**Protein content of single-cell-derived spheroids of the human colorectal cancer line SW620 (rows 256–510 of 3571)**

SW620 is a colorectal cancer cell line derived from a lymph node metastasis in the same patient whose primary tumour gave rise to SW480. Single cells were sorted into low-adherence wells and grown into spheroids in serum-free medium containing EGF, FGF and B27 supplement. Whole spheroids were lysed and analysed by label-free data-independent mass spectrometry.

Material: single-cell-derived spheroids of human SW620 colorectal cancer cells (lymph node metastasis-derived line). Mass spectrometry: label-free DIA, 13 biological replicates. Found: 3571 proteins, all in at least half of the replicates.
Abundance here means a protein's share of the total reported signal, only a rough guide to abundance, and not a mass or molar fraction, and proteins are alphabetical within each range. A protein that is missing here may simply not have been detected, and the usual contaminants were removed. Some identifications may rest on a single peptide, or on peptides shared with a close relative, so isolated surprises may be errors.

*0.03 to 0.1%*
Alanine--tRNA ligase, cytoplasmic (AARS1); 3-ketoacyl-CoA thiolase, peroxisomal (ACAA1); Acetyl-CoA acetyltransferase, mitochondrial (ACAT1); Acetyl-CoA acetyltransferase, cytosolic (ACAT2); Apoptotic chromatin condensation inducer in the nucleus (ACIN1); Cytosolic acyl coenzyme A thioester hydrolase (ACOT7); Low molecular weight phosphotyrosine protein phosphatase (ACP1); Alpha-actinin-1 (ACTN1); Actin-related protein 2 (ACTR2); Adenylosuccinate synthetase isozyme 2 (ADSS2); Activator of 90 kDa heat shock protein ATPase homolog 1 (AHSA1); Apoptosis-inducing factor 1, mitochondrial (AIFM1); Adenylate kinase 2, mitochondrial (AK2); 4-trimethylaminobutyraldehyde dehydrogenase (ALDH9A1); THO complex subunit 4 (ALYREF); Annexin A11 (ANXA11); Annexin A5 (ANXA5); Acylamino-acid-releasing enzyme (APEH); Apoptosis inhibitor 5 (API5); Adipocyte plasma membrane-associated protein (APMAP); Actin-related protein 2/3 complex subunit 4 (ARPC4); Bifunctional purine biosynthesis protein ATIC (ATIC); Sodium/potassium-transporting ATPase subunit alpha-1 (ATP1A1); ATP synthase F(1) complex subunit gamma, mitochondrial (ATP5F1C); ATP synthase peripheral stalk subunit d, mitochondrial (ATP5PD); Basigin (BSG); Transcription factor BTF3 (BTF3).
Calcyclin-binding protein (CACYBP); Multifunctional protein CAD (CAD); Adenylyl cyclase-associated protein 1 (CAP1); Calpain-1 catalytic subunit (CAPN1); F-actin-capping protein subunit alpha-2 (CAPZA2); Core-binding factor subunit beta (CBFB); Chromobox protein homolog 3 (CBX3); T-complex protein 1 subunit delta (CCT4); T-complex protein 1 subunit epsilon (CCT5); T-complex protein 1 subunit zeta (CCT6A); T-complex protein 1 subunit eta (CCT7); Cell division control protein 42 homolog (CDC42); Cold-inducible RNA-binding protein (CIRBP); UMP-CMP kinase (CMPK1); Cytosolic non-specific dipeptidase (CNDP2); Calponin-2 (CNN2); Contactin-associated protein-like 4 (CNTNAP4); Coatomer subunit beta' (COPB2); Cytochrome c oxidase subunit 4 isoform 1, mitochondrial (COX4I1); Cytochrome c oxidase subunit 6C (COX6C); Cytochrome c oxidase subunit 7A2, mitochondrial (COX7A2); Exportin-2 (CSE1L); Casein kinase II subunit beta (CSNK2B); Catenin delta-1 (CTNND1); CTP synthase 1 (CTPS1); Cathepsin D (CTSD); Acyl-CoA-binding protein (DBI).
DNA damage-binding protein 1 (DDB1); Nucleolar RNA helicase 2 (DDX21); ATP-dependent RNA helicase DDX3X (DDX3X); Probable ATP-dependent RNA helicase DDX47 (DDX47); Enoyl-CoA hydratase, mitochondrial (ECHS1); Early endosome antigen 1 (EEA1); 116 kDa U5 small nuclear ribonucleoprotein component (EFTUD2); EH domain-containing protein 4 (EHD4); Eukaryotic translation initiation factor 1 (EIF1); Eukaryotic translation initiation factor 2 subunit 1 (EIF2S1); Eukaryotic translation initiation factor 2 subunit 3 (EIF2S3); Eukaryotic translation initiation factor 3 subunit C (EIF3C); Eukaryotic initiation factor 4A-III (EIF4A3); ELAV-like protein 1 (ELAVL1); Endoplasmic reticulum resident protein 29 (ERP29); Electron transfer flavoprotein subunit alpha, mitochondrial (ETFA); Ezrin (EZR); Fatty acid-binding protein 5 (FABP5); Peptidyl-prolyl cis-trans isomerase FKBP3 (FKBP3); Peptidyl-prolyl cis-trans isomerase FKBP4 (FKBP4); Filamin-A (FLNA); Fascin (FSCN1); Glucose-6-phosphate 1-dehydrogenase (G6PD); Neutral alpha-glucosidase AB (GANAB); Elongation factor G, mitochondrial (GFM1); Glyoxalase domain-containing protein 4 (GLOD4); Glutamate dehydrogenase 1, mitochondrial (GLUD1).
GDP-mannose 4,6 dehydratase (GMDS); Guanine nucleotide-binding protein G(i) subunit alpha-2 (GNAI2); Guanine nucleotide-binding protein G(I)/G(S)/G(T) subunit beta-1 (GNB1); Aspartate aminotransferase, mitochondrial (GOT2); Glucose-6-phosphate isomerase (GPI); Glyoxylate reductase/hydroxypyruvate reductase (GRHPR); Eukaryotic peptide chain release factor GTP-binding subunit ERF3A (GSPT1); Glutathione synthetase (GSS); Guanylyl cyclase-activating protein 1 (GUCA1A); Histone H2A.Z (H2AZ1/H2AZ2); Histone deacetylase 2 (HDAC2); Hepatoma-derived growth factor (HDGF); High mobility group protein B2 (HMGB2); Heterogeneous nuclear ribonucleoprotein A0 (HNRNPA0); Heterogeneous nuclear ribonucleoprotein A3 (HNRNPA3); Heterogeneous nuclear ribonucleoprotein A/B (HNRNPAB); Heterogeneous nuclear ribonucleoprotein H3 (HNRNPH3); Heterogeneous nuclear ribonucleoprotein L (HNRNPL); Heterogeneous nuclear ribonucleoprotein R (HNRNPR); Protein Hook homolog 1 (HOOK1); Hypoxanthine-guanine phosphoribosyltransferase (HPRT1); 3-hydroxyacyl-CoA dehydrogenase type-2 (HSD17B10); Putative heat shock protein HSP 90-beta 2 (HSP90AB2P); Heat shock 70 kDa protein 4 (HSPA4); Heat shock 70 kDa protein 4L (HSPA4L); Heat shock protein beta-1 (HSPB1); Isocitrate dehydrogenase [NADP] cytoplasmic (IDH1).
Interleukin enhancer-binding factor 3 (ILF3); Inosine-5'-monophosphate dehydrogenase 2 (IMPDH2); Probable E3 ubiquitin-protein ligase IRF2BPL (IRF2BPL); Lysine--tRNA ligase (KARS1); Katanin p60 ATPase-containing subunit A-like 2 (KATNAL2); Importin subunit alpha-1 (KPNA2); Lysosome-associated membrane glycoprotein 1 (LAMP1); Galectin-3 (LGALS3); Leucine-rich PPR motif-containing protein, mitochondrial (LRPPRC); Leucine-rich repeat-containing protein 59 (LRRC59); U6 snRNA-associated Sm-like protein LSm2 (LSM2); U6 snRNA-associated Sm-like protein LSm7 (LSM7); Core histone macro-H2A.1 (MACROH2A1); Microtubule-associated protein RP/EB family member 1 (MAPRE1); MARCKS-related protein (MARCKSL1); DNA replication licensing factor MCM5 (MCM5); DNA replication licensing factor MCM7 (MCM7); Malignant T-cell-amplified sequence 1 (MCTS1); C-1-tetrahydrofolate synthase, cytoplasmic (MTHFD1); Myotrophin (MTPN); MYG1 exonuclease (MYG1); Myosin-9 (MYH9); Myosin regulatory light chain 12B (MYL12B); Myomesin-1 (MYOM1); NADH dehydrogenase [ubiquinone] flavoprotein 2, mitochondrial (NDUFV2); Ubiquitin-like protein NEDD8 (NEDD8); Na(+)/H(+) exchange regulatory cofactor NHE-RF1 (NHERF1).
Nucleoside diphosphate kinase A (NME1); NAD(P)H dehydrogenase [quinone] 1 (NQO1); RNA cytosine C(5)-methyltransferase NSUN2 (NSUN2); Nuclear migration protein nudC (NUDC); ADP-sugar pyrophosphatase (NUDT5); Ornithine aminotransferase, mitochondrial (OAT); Obg-like ATPase 1 (OLA1); Oxysterol-binding protein 1 (OSBP); Polyadenylate-binding protein 1 (PABPC1); Platelet-activating factor acetylhydrolase IB subunit alpha1 (PAFAH1B3); Protein-L-isoaspartate(D-aspartate) O-methyltransferase (PCMT1); Protein disulfide-isomerase A6 (PDIA6); Prefoldin subunit 1 (PFDN1); Phosphopentomutase (PGM2); Membrane-associated progesterone receptor component 1 (PGRMC1); Prohibitin 1 (PHB1); Prohibitin-2 (PHB2); Phosphatidylinositol 5-phosphate 4-kinase type-2 alpha (PIP4K2A/PIP4K2B); Plectin (PLEC); Plastin-3 (PLS3); Inorganic pyrophosphatase 2, mitochondrial (PPA2); Protein phosphatase 1G (PPM1G); Serine/threonine-protein phosphatase PP1-beta catalytic subunit (PPP1CB); Peroxiredoxin-4 (PRDX4); DNA-dependent protein kinase catalytic subunit (PRKDC); Protein arginine N-methyltransferase 5 (PRMT5); Proteasome subunit alpha type-2 (PSMA2).
Proteasome subunit alpha type-3 (PSMA3); Proteasome subunit alpha type-4 (PSMA4); Proteasome subunit alpha type-5 (PSMA5); Proteasome subunit alpha type-7 (PSMA7); Proteasome subunit beta type-1 (PSMB1); Proteasome subunit beta type-6 (PSMB6); Proteasome subunit beta type-7 (PSMB7); 26S proteasome non-ATPase regulatory subunit 11 (PSMD11); Proteasome activator complex subunit 3 (PSME3); Ras-related protein Rab-7a (RAB7A); Ran-specific GTPase-activating protein (RANBP1); Histone-binding protein RBBP4 (RBBP4); RNA-binding protein 8A (RBM8A); Regulator of chromosome condensation (RCC1); Protein RCC2 (RCC2); Transforming protein RhoA (RHOA); Ribonuclease inhibitor (RNH1); Large ribosomal subunit protein uL1 (RPL10A); Large ribosomal subunit protein uL13 (RPL13A); Large ribosomal subunit protein eL15 (RPL15); Large ribosomal subunit protein uL22 (RPL17); Large ribosomal subunit protein eL19 (RPL19); Large ribosomal subunit protein uL14 (RPL23); Large ribosomal subunit protein eL27 (RPL27); Large ribosomal subunit protein eL29 (RPL29); Large ribosomal subunit protein uL3 (RPL3); Large ribosomal subunit protein eL30 (RPL30).
Large ribosomal subunit protein eL33 (RPL35A); Large ribosomal subunit protein uL4 (RPL4); Large ribosomal subunit protein eL6 (RPL6); Large ribosomal subunit protein uL30 (RPL7); Large ribosomal subunit protein eL8 (RPL7A); Large ribosomal subunit protein uL2 (RPL8); Large ribosomal subunit protein uL10 (RPLP0); Dolichyl-diphosphooligosaccharide--protein glycosyltransferase subunit 1 (RPN1); Small ribosomal subunit protein eS10 (RPS10); Small ribosomal subunit protein uS17 (RPS11); Small ribosomal subunit protein uS15 (RPS13); Small ribosomal subunit protein uS8 (RPS15A); Small ribosomal subunit protein eS17 (RPS17); Small ribosomal subunit protein eS21 (RPS21); Small ribosomal subunit protein uS12 (RPS23); Small ribosomal subunit protein eS25 (RPS25); Small ribosomal subunit protein eS4, X isoform (RPS4X); Small ribosomal subunit protein eS6 (RPS6); Small ribosomal subunit protein eS8 (RPS8); Ribonucleoside-diphosphate reductase large subunit (RRM1); RuvB-like 1 (RUVBL1); Protein S100-A10 (S100A10); Protein S100-A11 (S100A11); Splicing factor 3B subunit 3 (SF3B3); Serine hydroxymethyltransferase, mitochondrial (SHMT2); S-phase kinase-associated protein 1 (SKP1); Amino acid transporter heavy chain SLC3A2 (SLC3A2).
Staphylococcal nuclease domain-containing protein 1 (SND1); Small nuclear ribonucleoprotein Sm D2 (SNRPD2); Putative small nuclear ribonucleoprotein G-like protein 15 (SNRPGP15/SNRPG); NHP2-like protein 1 (SNU13); Spectrin alpha chain, non-erythrocytic 1 (SPTAN1); Spermidine synthase (SRM); Signal recognition particle 9 kDa protein (SRP9); Serine/arginine-rich splicing factor 9 (SRSF9); Lupus La protein (SSB); Stathmin-2 (STMN2); Small ubiquitin-related modifier 2 (SUMO2); Transgelin-2 (TAGLN2); TAR DNA-binding protein 43 (TARDBP); Threonine--tRNA ligase 1, cytoplasmic (TARS1); Tubulin-specific chaperone A (TBCA); T-complex protein 1 subunit alpha (TCP1); Transketolase-like protein 2 (TKTL2); Talin-1 (TLN1); Tumor protein D54 (TPD52L2); Transformer-2 protein homolog beta (TRA2B); Heat shock protein 75 kDa, mitochondrial (TRAP1); Tubulin beta-3 chain (TUBB3); Thioredoxin domain-containing protein 12 (TXNDC12); Splicing factor U2AF 65 kDa subunit (U2AF2); Ubiquitin-conjugating enzyme E2 L3 (UBE2L3); Ubiquitin-conjugating enzyme E2 variant 1 (UBE2V1); Ubiquitin-fold modifier 1 (UFM1).
UDP-glucose 6-dehydrogenase (UGDH); Ubiquitin carboxyl-terminal hydrolase 14 (USP14); Ubiquitin carboxyl-terminal hydrolase 5 (USP5); Synaptic vesicle membrane protein VAT-1 homolog (VAT1); Vinculin (VCL); Transitional endoplasmic reticulum ATPase (VCP); Non-selective voltage-gated ion channel VDAC1 (VDAC1); Non-selective voltage-gated ion channel VDAC2 (VDAC2); Tryptophan--tRNA ligase, cytoplasmic (WARS1); Tyrosine--tRNA ligase, cytoplasmic (YARS1); Y-box-binding protein 1 (YBX1); AN1-type zinc finger protein 6 (ZFAND6).